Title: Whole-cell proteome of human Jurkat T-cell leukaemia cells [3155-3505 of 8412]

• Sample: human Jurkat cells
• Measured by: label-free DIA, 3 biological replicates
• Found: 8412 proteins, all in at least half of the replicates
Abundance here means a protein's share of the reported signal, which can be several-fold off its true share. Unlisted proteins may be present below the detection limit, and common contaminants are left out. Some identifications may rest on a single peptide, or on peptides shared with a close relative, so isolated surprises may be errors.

gene name	description	abundance (ppm)
STAT5B	Signal transducer and activator of transcription 5B	34
CRK	Adapter molecule crk	34
SURF6	Surfeit locus protein 6	34
MRPL38	Large ribosomal subunit protein mL38	34
NDUFB11	NADH dehydrogenase [ubiquinone] 1 beta subcomplex subunit 11, mitochondrial	34
MAPK1IP1L	MAPK-interacting and spindle-stabilizing protein-like	34
RPUSD2	Pseudouridylate synthase RPUSD2	34
DAXX	Death domain-associated protein 6	34
PTRH2	Peptidyl-tRNA hydrolase 2, mitochondrial	34
MRPS7	Small ribosomal subunit protein uS7m	34
SEPTIN1	Septin-1	34
DDX55	ATP-dependent RNA helicase DDX55	34
DDX31	RNA helicase	34
UTP6	U3 small nucleolar RNA-associated protein 6 homolog	34
PPAN	Suppressor of SWI4 1 homolog	34
COMMD4	COMM domain-containing protein 4	34
WRNIP1	ATPase WRNIP1	34
ALAD	Delta-aminolevulinic acid dehydratase	34
MRPL14	Large ribosomal subunit protein uL14m	34
MT-ND3	NADH-ubiquinone oxidoreductase chain 3	34
KIF23	Kinesin-like protein KIF23	34
CDS2	Phosphatidate cytidylyltransferase 2	34
SUGP1	SURP and G-patch domain-containing protein 1	34
TMX4	Thioredoxin-related transmembrane protein 4	34
PRPH	Peripherin	34
FKBP15	FK506-binding protein 15	34
NNMT	Nicotinamide N-methyltransferase	34
UBR2	E3 ubiquitin-protein ligase UBR2	34
RBBP6	E3 ubiquitin-protein ligase RBBP6	34
POLR3C	DNA-directed RNA polymerase III subunit RPC3	34
ALG1	Chitobiosyldiphosphodolichol beta-mannosyltransferase	34
MPC2	Mitochondrial pyruvate carrier 2	34
GBP1	Guanylate-binding protein 1	34
ARHGEF18	Rho guanine nucleotide exchange factor 18	34
NSA2	Ribosome biogenesis protein NSA2 homolog	34
PRSS12	Neurotrypsin	34
PPIL4	Peptidyl-prolyl cis-trans isomerase-like 4	34
RBX1	E3 ubiquitin-protein ligase RBX1	34
CHP1	Calcineurin B homologous protein 1	34
MLH1	DNA mismatch repair protein Mlh1	34
SHOC2	Leucine-rich repeat protein SHOC-2	34
NUDT16L1	Tudor-interacting repair regulator protein	34
RRP7A	Ribosomal RNA-processing protein 7 homolog A	34
KATNA1	Katanin p60 ATPase-containing subunit A1	34
TGOLN2	Trans-Golgi network integral membrane protein 2	34
ERCC3	General transcription and DNA repair factor IIH helicase/translocase subunit XPB	34
MMS19	MMS19 nucleotide excision repair protein homolog	34
PCCB	Propionyl-CoA carboxylase beta chain, mitochondrial	34
HMGN4	High mobility group nucleosome-binding domain-containing protein 4	34
OSBPL9	Oxysterol-binding protein-related protein 9	34
ERLIN1	Erlin-1	34
SIL1	Nucleotide exchange factor SIL1	34
SPDL1	Protein Spindly	34
SELL	L-selectin	34
NCSTN	Nicastrin	34
PTGS1	Prostaglandin G/H synthase 1	34
GTSE1	G2 and S phase-expressed protein 1	33
DDAH2	Putative hydrolase DDAH2	33
PLEKHF1	Pleckstrin homology domain-containing family F member 1	33
TNPO2	Transportin-2	33
ABCB10	ATP-binding cassette sub-family B member 10, mitochondrial	33
STAG1	Cohesin subunit SA-1	33
CCNH	Cyclin-H	33
PRPF38A	Pre-mRNA-splicing factor 38A	33
ISG15	Ubiquitin-like protein ISG15	33
TBC1D9B	TBC1 domain family member 9B	33
CBL	E3 ubiquitin-protein ligase CBL	33
SFT2D1	Vesicle transport protein SFT2A	33
ARID1B	AT-rich interactive domain-containing protein 1B	33
ACBD6	Acyl-CoA-binding domain-containing protein 6	33
PDF	Peptide deformylase, mitochondrial	33
RPAP3	RNA polymerase II-associated protein 3	33
PNKP	Bifunctional polynucleotide phosphatase/kinase	33
MPZL1	Myelin protein zero-like protein 1	33
UNC119B	Protein unc-119 homolog B	33
STUB1	E3 ubiquitin-protein ligase CHIP	33
HAUS4	HAUS augmin-like complex subunit 4	33
HIVEP2	Transcription factor HIVEP2	33
PRKAR2A	cAMP-dependent protein kinase type II-alpha regulatory subunit	33
DCAF16	DDB1- and CUL4-associated factor 16	33
MVD	Diphosphomevalonate decarboxylase	33
CDK7	Cyclin-dependent kinase 7	33
MGMT	Methylated-DNA--protein-cysteine methyltransferase	33
NIBAN2	Protein Niban 2	33
DNAJB6	DnaJ homolog subfamily B member 6	33
WDR26	WD repeat-containing protein 26	33
HACL1	2-hydroxyacyl-CoA lyase 1	33
RAB35	Ras-related protein Rab-35	33
AK6	Adenylate kinase isoenzyme 6	33
RCN1	Reticulocalbin-1	33
PPP1R12A	Protein phosphatase 1 regulatory subunit 12A	33
DUS3L	tRNA-dihydrouridine(47) synthase [NAD(P)(+)]-like	33
IMP3	U3 small nucleolar ribonucleoprotein protein IMP3	33
MPI	Mannose-6-phosphate isomerase	33
ANO6	Anoctamin-6	33
MTOR	Serine/threonine-protein kinase mTOR	33
EEFSEC	Selenocysteine-specific elongation factor	33
AKAP10	A-kinase anchor protein 10, mitochondrial	33
TOR1A	Torsin-1A	33
EIF4G3	Eukaryotic translation initiation factor 4 gamma 3	33
RBM6	RNA-binding protein 6	33
QNG1	Queuosine 5'-phosphate N-glycosylase/hydrolase	33
ADO	2-aminoethanethiol dioxygenase	33
GTF2H2C	General transcription factor IIH subunit 2-like protein	33
TAF4	Transcription initiation factor TFIID subunit 4	33
USF3	Basic helix-loop-helix domain-containing protein USF3	33
CBX8	Chromobox protein homolog 8	33
STRN	Striatin	33
ZC3H18	Zinc finger CCCH domain-containing protein 18	33
CCDC137	Coiled-coil domain-containing protein 137	33
ANLN	Anillin	33
TIMM17B	Mitochondrial import inner membrane translocase subunit Tim17-B	33
SMIM12	Small integral membrane protein 12	33
NDUFB3	NADH dehydrogenase [ubiquinone] 1 beta subcomplex subunit 3	33
FLOT1	Flotillin-1	33
TEX10	Testis-expressed protein 10	33
PTGES2	Prostaglandin E synthase 2	32
NDUFB9	NADH dehydrogenase [ubiquinone] 1 beta subcomplex subunit 9	32
RPRD1A	Regulation of nuclear pre-mRNA domain-containing protein 1A	32
TOLLIP	Toll-interacting protein	32
SH3KBP1	SH3 domain-containing kinase-binding protein 1	32
ATP6V1D	V-type proton ATPase subunit D	32
KNOP1	Lysine-rich nucleolar protein 1	32
RO60	RNA-binding protein RO60	32
VKORC1L1	Vitamin-K-epoxide reductase (warfarin-sensitive)	32
QKI	KH domain-containing RNA-binding protein QKI	32
NVL	Nuclear valosin-containing protein-like	32
BPTF	Nucleosome-remodeling factor subunit BPTF	32
TAF5	Transcription initiation factor TFIID subunit 5	32
UBAP1	Ubiquitin-associated protein 1	32
MIS12	Protein MIS12 homolog	32
PITPNM1	Membrane-associated phosphatidylinositol transfer protein 1	32
KIN	DNA/RNA-binding protein KIN17	32
RRBP1	Ribosome-binding protein 1	32
CWC27	Spliceosome-associated protein CWC27 homolog	32
AAR2	Protein AAR2 homolog	32
TOR4A	Torsin-4A	32
POLR1E	DNA-directed RNA polymerase I subunit RPA49	32
ERLIN2	Erlin-2	32
PRKD2	Serine/threonine-protein kinase D2	32
ARMC8	Armadillo repeat-containing protein 8	32
MAIP1	m-AAA protease-interacting protein 1, mitochondrial	32
VCPKMT	Protein N-lysine methyltransferase METTL21D	32
CDCA5	Sororin	32
SETD2	Histone-lysine N-methyltransferase SETD2	32
VPS45	Vacuolar protein sorting-associated protein 45	32
WASHC3	WASH complex subunit 3	32
UQCRB	Cytochrome b-c1 complex subunit 7	32
SKP2	S-phase kinase-associated protein 2	32
NAXD	ATP-dependent (S)-NAD(P)H-hydrate dehydratase	32
PRPF38B	Pre-mRNA-splicing factor 38B	32
FBXO7	F-box only protein 7	32
VHL	von Hippel-Lindau disease tumor suppressor	32
METTL1	tRNA (guanine-N(7)-)-methyltransferase	32
AUP1	Lipid droplet-regulating VLDL assembly factor AUP1	32
EED	Polycomb protein EED	32
LSG1	Large subunit GTPase 1 homolog	32
MRPL18	Large ribosomal subunit protein uL18m	32
RBM22	Pre-mRNA-splicing factor RBM22	32
ALDH6A1	Methylmalonate-semialdehyde/malonate-semialdehyde dehydrogenase [acylating], mitochondrial	32
USP47	Ubiquitin carboxyl-terminal hydrolase 47	32
RBBP9	Serine hydrolase RBBP9	32
METTL13	eEF1A lysine and N-terminal methyltransferase	32
TMEM209	Transmembrane protein 209	32
TSR2	Pre-rRNA-processing protein TSR2 homolog	32
POLR3F	DNA-directed RNA polymerase III subunit RPC6	32
CDCA2	Cell division cycle-associated protein 2	32
OVCA2	Esterase OVCA2	32
RABEP1	Rab GTPase-binding effector protein 1	32
IRS4	Insulin receptor substrate 4	32
ZFPL1	Zinc finger protein-like 1	32
SV2A	Synaptic vesicle glycoprotein 2A	32
MGST3	Glutathione S-transferase 3, mitochondrial	32
ARHGAP19	Rho GTPase-activating protein 19	32
STK3	Serine/threonine-protein kinase 3	32
TMED8	Protein TMED8	32
MPG	DNA-3-methyladenine glycosylase	32
IBA57	Iron-sulfur cluster assembly factor IBA57, mitochondrial	31
ZNF598	E3 ubiquitin-protein ligase ZNF598	31
NDUFB4	NADH dehydrogenase [ubiquinone] 1 beta subcomplex subunit 4	31
FAM3C	Protein FAM3C	31
PACC1	Proton-activated chloride channel	31
TARS2	Threonine--tRNA ligase, mitochondrial	31
ERI1	3'-5' exoribonuclease 1	31
PI4K2A	Phosphatidylinositol 4-kinase type 2-alpha	31
RING1	E3 ubiquitin-protein ligase RING1	31
WWOX	WW domain-containing oxidoreductase	31
BLM	RecQ-like DNA helicase BLM	31
STK11IP	Serine/threonine-protein kinase 11-interacting protein	31
TTC19	Tetratricopeptide repeat protein 19, mitochondrial	31
MRM3	rRNA methyltransferase 3, mitochondrial	31
RCSD1	CapZ-interacting protein	31
HDAC3	Histone deacetylase 3	31
NSUN6	tRNA (cytosine(72)-C(5))-methyltransferase NSUN6	31
TICAM2/TMED7	TIR domain-containing adapter molecule 2	31
KLHL12	Kelch-like protein 12	31
TUBGCP4	Gamma-tubulin complex component 4	31
HDAC6	Protein deacetylase HDAC6	31
PITHD1	PITH domain-containing protein 1	31
L2HGDH	L-2-hydroxyglutarate dehydrogenase, mitochondrial	31
EMC4	ER membrane protein complex subunit 4	31
ENDOD1	Endonuclease domain-containing 1 protein	31
BNIP3L	BCL2/adenovirus E1B 19 kDa protein-interacting protein 3-like	31
GPATCH4	G patch domain-containing protein 4	31
RBM19	Probable RNA-binding protein 19	31
GNB4	Guanine nucleotide-binding protein subunit beta-4	31
EIF4E2	Eukaryotic translation initiation factor 4E type 2	31
ZNG1A	Zinc-regulated GTPase metalloprotein activator 1A	31
KANK2	KN motif and ankyrin repeat domain-containing protein 2	31
UNC13C	Protein unc-13 homolog C	31
POLB	DNA polymerase beta	31
CIAO2B	Cytosolic iron-sulfur assembly component 2B	31
FASTKD2	FAST kinase domain-containing protein 2, mitochondrial	31
PDLIM4	PDZ and LIM domain protein 4	31
ADD3	Gamma-adducin	31
ANKRD10	Ankyrin repeat domain-containing protein 10	31
TRIM27	Zinc finger protein RFP	31
LYPLAL1	Lysophospholipase-like protein 1	31
ITGA2	Integrin alpha-2	31
NBN	Nibrin	31
ANAPC16	Anaphase-promoting complex subunit 16	31
ARF6	ADP-ribosylation factor 6	31
UQCR10	Cytochrome b-c1 complex subunit 9	31
LARP4B	La-related protein 4B	31
JAGN1	Protein jagunal homolog 1	31
MTFP1	Mitochondrial fission process protein 1	31
POLR3H	DNA-directed RNA polymerase III subunit RPC8	31
MAD1L1	Mitotic spindle assembly checkpoint protein MAD1	31
PLGRKT	Plasminogen receptor (KT)	31
ATG7	Ubiquitin-like modifier-activating enzyme ATG7	31
ELOF1	Transcription elongation factor 1 homolog	31
HSPA13	Heat shock 70 kDa protein 13	31
PHKB	Phosphorylase b kinase regulatory subunit beta	31
CARS2	Probable cysteine--tRNA ligase, mitochondrial	31
ECSIT	Evolutionarily conserved signaling intermediate in Toll pathway, mitochondrial	31
HEBP2	Heme-binding protein 2	31
MRPL40	Large ribosomal subunit protein mL40	31
SYF2	Pre-mRNA-splicing factor SYF2	31
CUEDC2	CUE domain-containing protein 2	30
RAMAC	RNA guanine-N7 methyltransferase activating subunit	30
LPP	Lipoma-preferred partner	30
GIPC1	PDZ domain-containing protein GIPC1	30
UBE2G1	Ubiquitin-conjugating enzyme E2 G1	30
GOLT1B	Vesicle transport protein GOT1B	30
USP4	Ubiquitin carboxyl-terminal hydrolase 4	30
RPS6KA3	Ribosomal protein S6 kinase alpha-3	30
BNIP2	BCL2/adenovirus E1B 19 kDa protein-interacting protein 2	30
TEX264	Testis-expressed protein 264	30
BACC1	BPTF-associated chromatin complex component 1	30
EMC10	ER membrane protein complex subunit 10	30
RMND5A	E3 ubiquitin-protein transferase RMND5A	30
PLEC	Plectin	30
TSPYL5	Testis-specific Y-encoded-like protein 5	30
TBC1D14	TBC1 domain family member 14	30
FAM114A2	Protein FAM114A2	30
RPTOR	Regulatory-associated protein of mTOR	30
WASHC5	WASH complex subunit 5	30
CNNM3	Metal transporter CNNM3	30
SETD9	SET domain-containing protein 9	30
ATXN3	Ataxin-3	30
KNSTRN	Small kinetochore-associated protein	30
FTO	Alpha-ketoglutarate-dependent dioxygenase FTO	30
COX20	Cytochrome c oxidase assembly protein COX20, mitochondrial	30
PRKAG1	5'-AMP-activated protein kinase subunit gamma-1	30
UXT	Protein UXT	30
CCNB2	G2/mitotic-specific cyclin-B2	30
MFF	Mitochondrial fission factor	30
PHF2	Lysine-specific demethylase PHF2	30
ITGAE	Integrin alpha-E	30
OGA	Protein O-GlcNAcase	30
VAV3	Guanine nucleotide exchange factor VAV3	30
SCAF1	Splicing factor, arginine/serine-rich 19	30
NUDT12	NAD-capped RNA hydrolase NUDT12	30
ZNF330	Zinc finger protein 330	30
DOCK7	Dedicator of cytokinesis protein 7	30
ZC3H7B	Zinc finger CCCH domain-containing protein 7B	30
MED15	Mediator of RNA polymerase II transcription subunit 15	30
WDR55	WD repeat-containing protein 55	30
LRRK1	Leucine-rich repeat serine/threonine-protein kinase 1	30
TTC33	Tetratricopeptide repeat protein 33	30
AGO1	Protein argonaute-1	30
ACTB	Actin, cytoplasmic 1	30
UBE2E2	Ubiquitin-conjugating enzyme E2 E2	30
ABCF3	ATP-binding cassette sub-family F member 3	30
RDH14	Retinol dehydrogenase 14	30
MIER1	Mesoderm induction early response protein 1	30
USF2	Upstream stimulatory factor 2	30
PAIP2	Polyadenylate-binding protein-interacting protein 2	30
ZC3H13	Zinc finger CCCH domain-containing protein 13	30
ANKS1A	Ankyrin repeat and SAM domain-containing protein 1A	30
SPOUT1	28S rRNA (uridine-N(3))-methyltransferase	30
NCDN	Neurochondrin	30
SWAP70	Switch-associated protein 70	30
ACADSB	Short/branched chain specific acyl-CoA dehydrogenase, mitochondrial	30
CHID1	Chitinase domain-containing protein 1	30
CHMP6	Charged multivesicular body protein 6	30
SYAP1	Synapse-associated protein 1	30
VPS33A	Vacuolar protein sorting-associated protein 33A	30
EARS2	Nondiscriminating glutamyl-tRNA synthetase EARS2, mitochondrial	30
TMEM11	Transmembrane protein 11, mitochondrial	30
AKT2	RAC-beta serine/threonine-protein kinase	30
TM7SF3	Transmembrane 7 superfamily member 3	29
TDP1	Tyrosyl-DNA phosphodiesterase 1	29
MOCOS	Molybdenum cofactor sulfurase	29
STX18	Syntaxin-18	29
UBE2F	NEDD8-conjugating enzyme UBE2F	29
PPP1R2	Protein phosphatase inhibitor 2	29
ZC3HC1	Zinc finger C3HC-type protein 1	29
PUS7	Pseudouridylate synthase 7 homolog	29
IGF2BP1	Insulin-like growth factor 2 mRNA-binding protein 1	29
ABHD10	Palmitoyl-protein thioesterase ABHD10, mitochondrial	29
NIPBL	Nipped-B-like protein	29
ORC3	Origin recognition complex subunit 3	29
GTF2E1	General transcription factor IIE subunit 1	29
MRPL3	Large ribosomal subunit protein uL3m	29
CCDC22	Coiled-coil domain-containing protein 22	29
BIN2	Bridging integrator 2	29
ATRAID	All-trans retinoic acid-induced differentiation factor	29
TRAF3IP3	TRAF3-interacting JNK-activating modulator	29
GCFC2	Intron Large complex component GCFC2	29
GALE	UDP-glucose 4-epimerase	29
LYSMD2	LysM and putative peptidoglycan-binding domain-containing protein 2	29
MED20	Mediator of RNA polymerase II transcription subunit 20	29
SETMAR	Histone-lysine N-methyltransferase SETMAR	29
NSMCE3	Non-structural maintenance of chromosomes element 3 homolog	29
FLYWCH2	FLYWCH family member 2	29
TRIAP1	TP53-regulated inhibitor of apoptosis 1	29
ACADS	Short-chain specific acyl-CoA dehydrogenase, mitochondrial	29
SAC3D1	SAC3 domain-containing protein 1	29
ZMYM2	Zinc finger MYM-type protein 2	29
THEM6	Protein THEM6	29
ARL1	ADP-ribosylation factor-like protein 1	29
ERCC6L	DNA excision repair protein ERCC-6-like	29
ITM2A	Integral membrane protein 2A	29
GTF2A2	Transcription initiation factor IIA subunit 2	29
RIOK2	Serine/threonine-protein kinase RIO2	29
SCFD2	Sec1 family domain-containing protein 2	29
DMAC1	Distal membrane-arm assembly complex protein 1	29
CSNK1D	Casein kinase I isoform delta	29
TMEM160	Transmembrane protein 160	29
KCTD5	BTB/POZ domain-containing protein KCTD5	29
CEP131	Centrosomal protein of 131 kDa	29
MPDU1	Mannose-P-dolichol utilization defect 1 protein	29
CLN6	Ceroid-lipofuscinosis neuronal protein 6	29
MRPL41	Large ribosomal subunit protein mL41	29
ACTMAP	Actin maturation protease	29
SMIM15	Small integral membrane protein 15	29
RIN1	Ras and Rab interactor 1	29
CDC23	Cell division cycle protein 23 homolog	29
GALNS	N-acetylgalactosamine-6-sulfatase	29
SMARCC2	SWI/SNF complex subunit SMARCC2	29